## 5568113 (Uncharacterized protein), Aedes aegypti

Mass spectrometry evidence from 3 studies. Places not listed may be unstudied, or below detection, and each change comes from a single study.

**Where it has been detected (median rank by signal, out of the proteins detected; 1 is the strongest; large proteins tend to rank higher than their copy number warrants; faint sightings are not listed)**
  Aag-2 cells: #380 of 1400 (1 study)
  Aag-2 cells (Aedes aegypti with Chikungunya virus): #400 of 1300 (1 study)
  larva: #540 of 860 (1 study)
  midgut: #1700 of 2900 (1 study)